ERMP1 – Endoplasmic reticulum metallopeptidase 1, Sus scrofa

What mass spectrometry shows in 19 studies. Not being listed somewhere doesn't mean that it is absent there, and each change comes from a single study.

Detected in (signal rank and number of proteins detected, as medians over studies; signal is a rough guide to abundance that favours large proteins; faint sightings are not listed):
- anterior pituitary cells	#640 of 6400 (1 study)
- granulosa cells	#500 of 3700 (2 studies, 380 to 610)
- pancreatic ductal organoids	#750 of 8300 (1 study)
- cecum	#800 of 3500 (1 study)
- proximal colon	#880 of 3500 (1 study)
- liver	#1200 of 5600 (1 study)
- pituitary gland	#1300 of 6400 (1 study)
- endometrium	#1300 of 5100 (1 study)
- stomach pylorus	#1100 of 3000 (1 study)
- kidney	#1400 of 3300 (1 study)
- stomach fundus	#1300 of 2400 (1 study)
- oocytes	#1200 of 1700 (1 study)
- left atrium	#2200 of 5200 (1 study)
- heart left ventricle	#1900 of 3500 (1 study)
- lung	#2500 of 6100 (1 study)
- right ventricle	#2300 of 5000 (1 study)
- lung	#2200 of 4600 (1 study)
- heart	#1600 of 2400 (1 study)
- jejunum	#2000 of 3500 (1 study)
- distal colon	#2000 of 3200 (1 study)
- right atrium	#2500 of 5200 (1 study)
- ileum	#2000 of 3300 (1 study)
- left ventricle	#2800 of 5000 (1 study)
- caudate nucleus	#2900 of 5100 (1 study)
- duodenum	#2400 of 3500 (1 study)
- pancreas	#3600 of 6500 (2 studies, 3100 to 4100)

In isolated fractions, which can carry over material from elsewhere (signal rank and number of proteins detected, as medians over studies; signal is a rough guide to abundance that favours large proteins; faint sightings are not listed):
- gastric parietal cells, stimulation-associated vesicles	#170 of 2400 (1 study)
- gastric parietal cells, tubulovesicles	#370 of 2400 (1 study)